Title: ECM15 UPF0045 protein ECM15, Saccharomyces cerevisiae

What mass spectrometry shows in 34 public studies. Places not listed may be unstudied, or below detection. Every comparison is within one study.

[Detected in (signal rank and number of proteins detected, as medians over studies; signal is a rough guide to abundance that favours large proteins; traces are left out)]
colonies | no. 1000 of 2500 (1 study)
cultured cells | no. 1400 of 3300 (29 studies, middle half 980 to 1700)

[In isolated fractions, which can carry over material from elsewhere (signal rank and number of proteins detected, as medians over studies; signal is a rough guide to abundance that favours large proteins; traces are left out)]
cultured cells, nucleus | no. 640 of 3300 (1 study)

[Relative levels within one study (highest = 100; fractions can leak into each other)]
fractions of cultured cells: 50 kDa filter retentate 100, 100 kDa filter retentate 48, 30 kDa filter retentate 29

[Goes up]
Saccharomyces cerevisiae cultures (total lysate) | 42 °C for 30 min vs 25 °C | 4.4-fold (n=3)
clarified lysate of Saccharomyces cerevisiae BY4742 cells from log-phase culture | desiccated and rehydrated soluble fraction vs total lysate | 2.1-fold (n=3)
Saccharomyces cerevisiae cells | ethanol vs glucose as carbon source, wild type | 1.6-fold (n=4)
haploid Saccharomyces cerevisiae cells grown in SCD medium | prior heat shock vs no heat shock, 1 h glucose starvation | 2.3-fold (n=4)

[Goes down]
Saccharomyces cerevisiae BY4741 yeast cells | spe1 deletion vs wild type, both under 6 h nitrogen starvation | quantified only in wild type (n=4)